Title: Bacillus subtilis Protein-glutamine gamma-glutamyltransferase (tgl)

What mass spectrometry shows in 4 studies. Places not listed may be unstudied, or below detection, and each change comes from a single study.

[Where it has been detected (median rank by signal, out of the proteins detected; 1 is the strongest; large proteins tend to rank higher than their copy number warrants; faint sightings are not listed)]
• spores [no. 170 of 1500 (2 studies, 130 to 200)]
• spores and germinating cells [no. 340 of 1500 (1 study)]

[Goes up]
• 20 h vs 8 h of biofilm growth — pellicle biofilm of Bacillus subtilis NCIB 3610 — 4.4x (n=3)
• 32 h vs 8 h of biofilm growth — pellicle biofilm of Bacillus subtilis NCIB 3610 — 2.8x (n=3)